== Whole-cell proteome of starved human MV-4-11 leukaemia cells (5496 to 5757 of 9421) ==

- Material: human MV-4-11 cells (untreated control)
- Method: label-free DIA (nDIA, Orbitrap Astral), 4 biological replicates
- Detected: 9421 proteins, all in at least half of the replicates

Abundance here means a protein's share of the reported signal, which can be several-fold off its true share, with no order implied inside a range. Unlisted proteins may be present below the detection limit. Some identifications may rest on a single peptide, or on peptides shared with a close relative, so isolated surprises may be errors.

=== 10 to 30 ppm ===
- ACTR6 – Actin-related protein 6 [Q9GZN1]
- ACTR8 – Actin-related protein 8 [Q9H981]
- ADCK5 – Uncharacterized aarF domain-containing protein kinase 5 [Q3MIX3]
- ADCY9 – Adenylate cyclase type 9 [O60503]
- ADPRM – Manganese-dependent ADP-ribose/CDP-alcohol diphosphatase [Q3LIE5]
- ADSS1 – Adenylosuccinate synthetase isozyme 1 [Q8N142]
- AFF1 – AF4/FMR2 family member 1 [P51825]
- AGO3 – Protein argonaute-3 [Q9H9G7]
- AGRN – Agrin [O00468]
- AIFM2 – Ferroptosis suppressor protein 1 [Q9BRQ8]
- ALG10 – Dol-P-Glc:Glc(2)Man(9)GlcNAc(2)-PP-Dol alpha-1,2-glucosyltransferase [Q5BKT4]
- ALKBH4 – Alpha-ketoglutarate-dependent dioxygenase alkB homolog 4 [Q9NXW9]
- AP5S1 – AP-5 complex subunit sigma-1 [Q9NUS5]
- APOBEC3G – DNA dC->dU-editing enzyme APOBEC-3G [Q9HC16]
- ARHGAP32 – Rho GTPase-activating protein 32 [A7KAX9]
- ASH1L – Histone-lysine N-methyltransferase ASH1L [Q9NR48]
- ATF2 – Cyclic AMP-dependent transcription factor ATF-2 [P15336]
- ATF7 – Cyclic AMP-dependent transcription factor ATF-7 [P17544]
- ATG12 – Ubiquitin-like protein ATG12 [O94817]
- ATG2A – Autophagy-related protein 2 homolog A [Q2TAZ0]
- ATP9B – Probable phospholipid-transporting ATPase IIB [O43861]
- ATR – Serine/threonine-protein kinase ATR [Q13535]
- B3GNT7 – UDP-GlcNAc:betaGal beta-1,3-N-acetylglucosaminyltransferase 7 [Q8NFL0]
- BCAR1 – Breast cancer anti-estrogen resistance protein 1 [P56945]
- BCL2L10 – Bcl-2-like protein 10 [Q9HD36]
- BECN1 – Beclin-1 [Q14457]
- BLOC1S3 – Biogenesis of lysosome-related organelles complex 1 subunit 3 [Q6QNY0]
- BLOC1S5 – Biogenesis of lysosome-related organelles complex 1 subunit 5 [Q8TDH9]
- BORCS6 – BLOC-1-related complex subunit 6 [Q96GS4]
- BORCS7 – BLOC-1-related complex subunit 7 [Q96B45]
- BPGM – Bisphosphoglycerate mutase [P07738]
- C9orf72 – Guanine nucleotide exchange factor C9orf72 [Q96LT7]
- CABIN1 – Calcineurin-binding protein cabin-1 [Q9Y6J0]
- CACUL1 – CDK2-associated and cullin domain-containing protein 1 [Q86Y37]
- CAMSAP1 – Calmodulin-regulated spectrin-associated protein 1 [Q5T5Y3]
- CASP10 – Caspase-10 [Q92851]
- CCDC174 – Coiled-coil domain-containing protein 174 [Q6PII3]
- CCDC18 – Coiled-coil domain-containing protein 18 [Q5T9S5]
- CCDC59 – Thyroid transcription factor 1-associated protein 26 [Q9P031]
- CCDC88A – Girdin [Q3V6T2]
- CCDC91 – Coiled-coil domain-containing protein 91 [Q7Z6B0]
- CCNYL1 – Cyclin-Y-like protein 1 [Q8N7R7]
- CD300LF – CMRF35-like molecule 1 [Q8TDQ1]
- CDC42SE2 – CDC42 small effector protein 2 [Q9NRR3]
- CDCA3 – Cell division cycle-associated protein 3 [Q99618]
- CDCA5 – Sororin [Q96FF9]
- CDK5RAP1 – Mitochondrial tRNA methylthiotransferase CDK5RAP1 [Q96SZ6]
- CEBPD – CCAAT/enhancer-binding protein delta [P49716]
- CEMIP2 – Cell surface hyaluronidase CEMIP2 [Q9UHN6]
- CENPS – Centromere protein S [Q8N2Z9]
- CENPU – Centromere protein U [Q71F23]
- CEP85 – Centrosomal protein of 85 kDa [Q6P2H3]
- CFD – Complement factor D [P00746]
- CLEC11A – C-type lectin domain family 11 member A [Q9Y240]
- CLK3 – Dual specificity protein kinase CLK3 [P49761]
- CNNM3 – Metal transporter CNNM3 [Q8NE01]
- COQ7 – NADPH-dependent 3-demethoxyubiquinone 3-hydroxylase, mitochondrial [Q99807]
- COQ8B – Atypical kinase COQ8B, mitochondrial [Q96D53]
- CORO2A – Coronin-2A [Q92828]
- CRABP2 – Cellular retinoic acid-binding protein 2 [P29373]
- CRLF3 – Cytokine receptor-like factor 3 [Q8IUI8]
- CRTC1 – CREB-regulated transcription coactivator 1 [Q6UUV9]
- CRYL1 – Lambda-crystallin homolog [Q9Y2S2]
- CTDSP1 – Carboxy-terminal domain RNA polymerase II polypeptide A small phosphatase 1 [Q9GZU7]
- CTNNB1 – Catenin beta-1 [P35222]
- DCAF16 – DDB1- and CUL4-associated factor 16 [Q9NXF7]
- DDX12P – Putative ATP-dependent DNA helicase DDX12 [Q92771]
- DEGS1 – Sphingolipid delta(4)-desaturase DES1 [O15121]
- DENND4B – DENN domain-containing protein 4B [O75064]
- DGKA – Diacylglycerol kinase alpha [P23743]
- DHX40 – Probable ATP-dependent RNA helicase DHX40 [Q8IX18]
- DNA2 – DNA replication ATP-dependent helicase/nuclease DNA2 [P51530]
- DNAJA4 – DnaJ homolog subfamily A member 4 [Q8WW22]
- DNMT3A – DNA (cytosine-5)-methyltransferase 3A [Q9Y6K1]
- DYRK1A – Dual specificity tyrosine-phosphorylation-regulated kinase 1A [Q13627]
- E2F4 – Transcription factor E2F4 [Q16254]
- ELOVL1 – Very long chain fatty acid elongase 1 [Q9BW60]
- EPG5 – Ectopic P granules protein 5 homolog [Q9HCE0]
- EPX – Eosinophil peroxidase [P11678]
- ERCC6 – DNA excision repair protein ERCC-6 [Q03468]
- EXOC6B – Exocyst complex component 6B [Q9Y2D4]
- FAM168A – Protein FAM168A [Q92567]
- FAM234A – Protein FAM234A [Q9H0X4]
- FBXO4 – F-box only protein 4 [Q9UKT5]
- FBXO45 – F-box/SPRY domain-containing protein 1 [P0C2W1]
- FIGNL1 – Fidgetin-like protein 1 [Q6PIW4]
- FOSL2 – Fos-related antigen 2 [P15408]
- GCC2 – GRIP and coiled-coil domain-containing protein 2 [Q8IWJ2]
- GGCX – Vitamin K-dependent gamma-carboxylase [P38435]
- GMNN – Geminin [O75496]
- GOLGA4 – Golgin subfamily A member 4 [Q13439]
- GPATCH1 – G patch domain-containing protein 1 [Q9BRR8]
- GPS2 – G protein pathway suppressor 2 [Q13227]
- GRK6 – G protein-coupled receptor kinase 6 [P43250]
- GTPBP8 – GTP-binding protein 8 [Q8N3Z3]
- HDAC4 – Histone deacetylase 4 [P56524]
- HIC2 – Hypermethylated in cancer 2 protein [Q96JB3]
- HLA-E – HLA class I histocompatibility antigen, alpha chain E [P13747]
- HNF1A – Hepatocyte nuclear factor 1-alpha [P20823]
- HOXA10 – Homeobox protein Hox-A10 [P31260]
- HRAS – GTPase HRas [P01112]
- HYCC1 – Hyccin [Q9BYI3]
- HYI – Putative hydroxypyruvate isomerase [Q5T013]
- INPP5B – Type II inositol 1,4,5-trisphosphate 5-phosphatase [P32019]
- IPO13 – Importin-13 [O94829]
- ISG20L2 – Interferon-stimulated 20 kDa exonuclease-like 2 [Q9H9L3]
- ITGB7 – Integrin beta-7 [P26010]
- JMJD1C – Probable JmjC domain-containing histone demethylation protein 2C [Q15652]
- JUNB – Transcription factor JunB [P17275]
- KCMF1 – E3 ubiquitin-protein ligase KCMF1 [Q9P0J7]
- KDM2B – Lysine-specific demethylase 2B [Q8NHM5]
- KDM4A – Lysine-specific demethylase 4A [O75164]
- KIF14 – Kinesin-like protein KIF14 [Q15058]
- KIF1C – Kinesin-like protein KIF1C [O43896]
- KLHL9 – Kelch-like protein 9 [Q9P2J3]
- KYAT1 – Kynurenine--oxoglutarate transaminase 1 [Q16773]
- LDB1 – LIM domain-binding protein 1 [Q86U70]
- LDHAL6A – L-lactate dehydrogenase A-like 6A [Q6ZMR3]
- LENG1 – Leukocyte receptor cluster member 1 [Q96BZ8]
- LONP2 – Lon protease homolog 2, peroxisomal [Q86WA8]
- MAN1A2 – Mannosyl-oligosaccharide 1,2-alpha-mannosidase IB [O60476]
- MAN2B2 – Epididymis-specific alpha-mannosidase [Q9Y2E5]
- MAP4K5 – Mitogen-activated protein kinase kinase kinase kinase 5 [Q9Y4K4]
- MAP7D3 – MAP7 domain-containing protein 3 [Q8IWC1]
- MCL1 – Induced myeloid leukemia cell differentiation protein Mcl-1 [Q07820]
- MED18 – Mediator of RNA polymerase II transcription subunit 18 [Q9BUE0]
- MED28 – Mediator of RNA polymerase II transcription subunit 28 [Q9H204]
- MED8 – Mediator of RNA polymerase II transcription subunit 8 [Q96G25]
- METTL17 – Ribosome assembly protein METTL17, mitochondrial [Q9H7H0]
- MGLL – Monoglyceride lipase [Q99685]
- MIEF1 – Mitochondrial dynamics protein MIEF1 [Q9NQG6]
- MIS18A – Protein Mis18-alpha [Q9NYP9]
- MON1B – Vacuolar fusion protein MON1 homolog B [Q7L1V2]
- MPRIP – Myosin phosphatase Rho-interacting protein [Q6WCQ1]
- MRPL42 – Large ribosomal subunit protein mL42 [Q9Y6G3]
- MSANTD2 – Myb/SANT-like DNA-binding domain-containing protein 2 [Q6P1R3]
- MT-ND3 – NADH-ubiquinone oxidoreductase chain 3 [P03897]
- MTFR2 – Mitochondrial fission regulator 2 [Q6P444]
- MYH11 – Myosin-11 [P35749]
- NAAA – N-acylethanolamine-hydrolyzing acid amidase [Q02083]
- NAGLU – Alpha-N-acetylglucosaminidase [P54802]
- NCAPH2 – Condensin-2 complex subunit H2 [Q6IBW4]
- NEDD1 – Protein NEDD1 [Q8NHV4]
- NFATC3 – Nuclear factor of activated T-cells, cytoplasmic 3 [Q12968]
- NFKBIA – NF-kappa-B inhibitor alpha [P25963]
- NIPSNAP3B – Protein NipSnap homolog 3B [Q9BS92]
- NOA1 – Nitric oxide-associated protein 1 [Q8NC60]
- NOL4L – Nucleolar protein 4-like [Q96MY1]
- NR2C2 – Nuclear receptor subfamily 2 group C member 2 [P49116]
- NRBF2 – Nuclear receptor-binding factor 2 [Q96F24]
- NUDT8 – Mitochondrial coenzyme A diphosphatase NUDT8 [Q8WV74]
- ORC1 – Origin recognition complex subunit 1 [Q13415]
- OSBPL2 – Oxysterol-binding protein-related protein 2 [Q9H1P3]
- OSGEPL1 – tRNA N6-adenosine threonylcarbamoyltransferase, mitochondrial [Q9H4B0]
- OXNAD1 – Oxidoreductase NAD-binding domain-containing protein 1 [Q96HP4]
- PAN3 – PAN2-PAN3 deadenylation complex subunit PAN3 [Q58A45]
- PDE1A – Dual specificity calcium/calmodulin-dependent 3',5'-cyclic nucleotide phosphodiesterase 1A [P54750]
- PDSS2 – All trans-polyprenyl-diphosphate synthase PDSS2 [Q86YH6]
- PDZD8 – PDZ domain-containing protein 8 [Q8NEN9]
- PEDS1 – Plasmanylethanolamine desaturase 1 [A5PLL7]
- PI4KB – Phosphatidylinositol 4-kinase beta [Q9UBF8]
- PIGG – GPI ethanolamine phosphate transferase 2, catalytic subunit [Q5H8A4]
- PIK3CB – Phosphatidylinositol 4,5-bisphosphate 3-kinase catalytic subunit beta isoform [P42338]
- PIP5K1C – Phosphatidylinositol 4-phosphate 5-kinase type-1 gamma [O60331]
- PLD1 – Phospholipase D1 [Q13393]
- PLEKHF1 – Pleckstrin homology domain-containing family F member 1 [Q96S99]
- POGK – Pogo transposable element with KRAB domain [Q9P215]
- POLR2F – DNA-directed RNA polymerases I, II, and III subunit RPABC2 [P61218]
- POT1 – Protection of telomeres protein 1 [Q9NUX5]
- PPP1R12C – Protein phosphatase 1 regulatory subunit 12C [Q9BZL4]
- PRPF18 – Pre-mRNA-splicing factor 18 [Q99633]
- PRRC2B – Protein PRRC2B [Q5JSZ5]
- PURG – Purine-rich element-binding protein gamma [Q9UJV8]
- PUS7L – Pseudouridylate synthase PUS7L [Q9H0K6]
- PYGO2 – Pygopus homolog 2 [Q9BRQ0]
- RAB29 – Ras-related protein Rab-7L1 [O14966]
- RALGAPA2 – Ral GTPase-activating protein subunit alpha-2 [Q2PPJ7]
- RBIS – Ribosomal biogenesis factor [Q8N0T1]
- RBM45 – RNA-binding protein 45 [Q8IUH3]
- REPIN1 – DNA-binding protein REPIN1 [Q9BWE0]
- RETREG2 – Reticulophagy regulator 2 [Q8NC44]
- RGS11 – Regulator of G-protein signaling 11 [O94810]
- RIN3 – Ras and Rab interactor 3 [Q8TB24]
- RNF169 – E3 ubiquitin-protein ligase RNF169 [Q8NCN4]
- RNF181 – E3 ubiquitin-protein ligase RNF181 [Q9P0P0]
- RNF220 – E3 ubiquitin-protein ligase RNF220 [Q5VTB9]
- RNF25 – E3 ubiquitin-protein ligase RNF25 [Q96BH1]
- ROGDI – Protein rogdi homolog [Q9GZN7]
- RRAGC – Ras-related GTP-binding protein C [Q9HB90]
- RRN3 – RNA polymerase I-specific transcription initiation factor RRN3 [Q9NYV6]
- RUNX3 – Runt-related transcription factor 3 [Q13761]
- S100A9 – Protein S100-A9 [P06702]
- SC5D – Lathosterol oxidase [O75845]
- SDHAF4 – Succinate dehydrogenase assembly factor 4, mitochondrial [Q5VUM1]
- SFT2D2 – Vesicle transport protein SFT2B [O95562]
- SH2D3C – SH2 domain-containing protein 3C [Q8N5H7]
- SIPA1L3 – Signal-induced proliferation-associated 1-like protein 3 [O60292]
- SKA1 – SKA complex subunit 1 [Q96BD8]
- SKAP2 – Src kinase-associated phosphoprotein 2 [O75563]
- SKI – Ski oncogene [P12755]
- SLC25A29 – Mitochondrial basic amino acids transporter [Q8N8R3]
- SLC25A4 – ADP/ATP translocase 1 [P12235]
- SLC25A40 – Mitochondrial glutathione transporter SLC25A40 [Q8TBP6]
- SLC39A7 – Zinc transporter SLC39A7 [Q92504]
- SMARCAL1 – SWI/SNF-related matrix-associated actin-dependent regulator of chromatin subfamily A-like protein 1 [Q9NZC9]
- SNUPN – Snurportin-1 [O95149]
- SPATA20 – Spermatogenesis-associated protein 20 [Q8TB22]
- SPECC1L – Cytospin-A [Q69YQ0]
- SPG11 – Spatacsin [Q96JI7]
- SRFBP1 – Serum response factor-binding protein 1 [Q8NEF9]
- STAG3 – Cohesin subunit SA-3 [Q9UJ98]
- STEAP3 – Metalloreductase STEAP3 [Q658P3]
- SURF2 – Surfeit locus protein 2 [Q15527]
- SYTL1 – Synaptotagmin-like protein 1 [Q8IYJ3]
- SZT2 – KICSTOR complex protein SZT2 [Q5T011]
- TACC2 – Transforming acidic coiled-coil-containing protein 2 [O95359]
- TAF5L – TAF5-like RNA polymerase II p300/CBP-associated factor-associated factor 65 kDa subunit 5L [O75529]
- TAF8 – Transcription initiation factor TFIID subunit 8 [Q7Z7C8]
- TATDN3 – Deoxyribonuclease TATDN3 [Q17R31]
- TAX1BP1 – Tax1-binding protein 1 [Q86VP1]
- TBC1D2 – TBC1 domain family member 2A [Q9BYX2]
- TBC1D8B – TBC1 domain family member 8B [Q0IIM8]
- TBCEL – Tubulin-specific chaperone cofactor E-like protein [Q5QJ74]
- TEAD1 – Transcriptional enhancer factor TEF-1 [P28347]
- TEX30 – Testis-expressed protein 30 [Q5JUR7]
- THTPA – Thiamine-triphosphatase [Q9BU02]
- TLN2 – Talin-2 [Q9Y4G6]
- TMC6 – Transmembrane channel-like protein 6 [Q7Z403]
- TMEM131 – Transmembrane protein 131 [Q92545]
- TMEM254 – Transmembrane protein 254 [Q8TBM7]
- TMEM263 – Transmembrane protein 263 [Q8WUH6]
- TMTC3 – Protein O-mannosyl-transferase TMTC3 [Q6ZXV5]
- TOR2A – Torsin-2A [Q5JU69]
- TOR3A – Torsin-3A [Q9H497]
- TRAPPC10 – Trafficking protein particle complex subunit 10 [P48553]
- TRAPPC9 – Trafficking protein particle complex subunit 9 [Q96Q05]
- TRIM38 – E3 ubiquitin-protein ligase TRIM38 [O00635]
- TRIO – Triple functional domain protein [O75962]
- TRPT1 – tRNA 2'-phosphotransferase 1 [Q86TN4]
- TSEN54 – tRNA-splicing endonuclease subunit Sen54 [Q7Z6J9]
- TTC7A – Tetratricopeptide repeat protein 7A [Q9ULT0]
- TUBA8 – Tubulin alpha-8 chain [Q9NY65]
- TUT1 – Speckle targeted PIP5K1A-regulated poly(A) polymerase [Q9H6E5]
- UNC119 – Protein unc-119 homolog A [Q13432]
- USP28 – Ubiquitin carboxyl-terminal hydrolase 28 [Q96RU2]
- USP36 – Ubiquitin carboxyl-terminal hydrolase 36 [Q9P275]
- USP46 – Ubiquitin carboxyl-terminal hydrolase 46 [P62068]
- VMA22 – Vacuolar ATPase assembly protein VMA22 [Q96NT0]
- WASL – Actin nucleation-promoting factor WASL [O00401]
- WDR13 – WD repeat-containing protein 13 [Q9H1Z4]
- WIPF2 – WAS/WASL-interacting protein family member 2 [Q8TF74]
- WWP2 – NEDD4-like E3 ubiquitin-protein ligase WWP2 [O00308]
- ZBED1 – E3 SUMO-protein ligase ZBED1 [O96006]
- ZBTB7A – Zinc finger and BTB domain-containing protein 7A [O95365]
- ZDHHC20 – Palmitoyltransferase ZDHHC20 [Q5W0Z9]
- ZER1 – Protein zer-1 homolog [Q7Z7L7]
- ZFYVE1 – Zinc finger FYVE domain-containing protein 1 [Q9HBF4]
- ZNF106 – Zinc finger protein 106 [Q9H2Y7]
- ZNF280C – Zinc finger protein 280C [Q8ND82]
- ZNF574 – Zinc finger protein 574 [Q6ZN55]
- ZNF609 – Zinc finger protein 609 [O15014]
- ZNF668 – Zinc finger protein 668 [Q96K58]